Histone H2A type 1-H (H2ac12), Mus musculus [Q8CGP6]

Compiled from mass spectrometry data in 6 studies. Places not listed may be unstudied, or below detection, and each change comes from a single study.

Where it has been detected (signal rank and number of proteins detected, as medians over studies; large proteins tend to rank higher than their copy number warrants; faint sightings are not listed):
- cortical GFP-negative cells [#12 of 3200 (1 study)]
- rod photoreceptors [#55 of 1100 (1 study)]
- LSK hematopoietic stem and progenitor cells [#110 of 1500 (1 study)]
- cone photoreceptors [#120 of 1100 (1 study)]

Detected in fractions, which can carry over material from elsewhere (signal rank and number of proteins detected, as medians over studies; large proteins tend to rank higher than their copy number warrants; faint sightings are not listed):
- cultured cancer cell lines, extracellular vesicles [#4 of 1400 (1 study)]
- keratinocytes, culture medium [#78 of 330 (1 study)]

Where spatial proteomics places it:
- nuclear chromatin [E14TG2a cells]
- chromatin [E14TG2a cells]